# LIM domain-binding 3a (ldb3a) in Danio rerio [ENSDARP00000115285]

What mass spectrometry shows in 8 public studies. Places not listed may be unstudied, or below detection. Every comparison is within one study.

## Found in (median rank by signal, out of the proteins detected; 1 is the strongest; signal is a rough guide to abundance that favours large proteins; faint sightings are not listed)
ventricle [rank 190 of 5000 (1 study)]
atrium [rank 250 of 5300 (1 study)]
heart ventricle [rank 180 of 440 (1 study)]
larva [rank 520 of 3700 (2 studies, 520 to 530)]
embryo [rank 780 of 7700 (1 study)]
heart [rank 310 of 1200 (1 study)]
heart atrium [rank 270 of 830 (1 study)]
larval trunk [rank 740 of 5700 (1 study)]